== 5567491, Uncharacterized protein, Aedes aegypti ==

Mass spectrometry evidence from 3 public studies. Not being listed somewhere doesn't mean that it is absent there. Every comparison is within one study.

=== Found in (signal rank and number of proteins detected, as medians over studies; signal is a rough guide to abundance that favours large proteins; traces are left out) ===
  Aag-2 cells; no. 86 of 1400 (1 study)
  Aag-2 cells (Aedes aegypti with Chikungunya virus); no. 110 of 1300 (1 study)
  embryo (Aedes aegypti with Wolbachia pipientis); no. 180 of 1000 (1 study)
  testis (Aedes aegypti with Wolbachia pipientis); no. 420 of 2400 (1 study)
  adult female; no. 220 of 450 (1 study)
  larva; no. 310 of 860 (1 study)